# Bos taurus Sodium/calcium exchanger 1 (SLC8A1)

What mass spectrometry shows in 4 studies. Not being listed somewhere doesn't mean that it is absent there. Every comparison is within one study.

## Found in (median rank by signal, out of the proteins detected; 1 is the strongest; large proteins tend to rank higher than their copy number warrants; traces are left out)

• arcuate nucleus [rank 1100 of 4300 (1 study)]
• kidney [rank 1600 of 5200 (1 study)]

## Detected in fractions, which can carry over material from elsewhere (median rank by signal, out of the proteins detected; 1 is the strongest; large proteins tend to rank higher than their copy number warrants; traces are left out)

• rod outer segments, membranes [rank 520 of 2900 (1 study)]
• heart, mitochondria [rank 600 of 3500 (1 study)]